Rattus norvegicus cAMP-responsive element modulator (Crem)

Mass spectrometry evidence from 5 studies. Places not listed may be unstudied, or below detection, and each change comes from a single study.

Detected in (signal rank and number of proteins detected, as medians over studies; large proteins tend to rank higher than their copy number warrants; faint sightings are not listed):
- testis | #1700 of 2900 (3 studies, 1500 to 2700)
- spermatids | #2300 of 4200 (1 study)
- spermatocytes | #2900 of 4300 (1 study)

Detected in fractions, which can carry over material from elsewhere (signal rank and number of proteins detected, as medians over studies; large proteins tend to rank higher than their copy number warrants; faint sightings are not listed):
- spermatids, manchette | #430 of 1700 (1 study)

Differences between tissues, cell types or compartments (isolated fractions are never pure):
- testis vs kidney — Rattus norvegicus — quantified only in testis (n=4)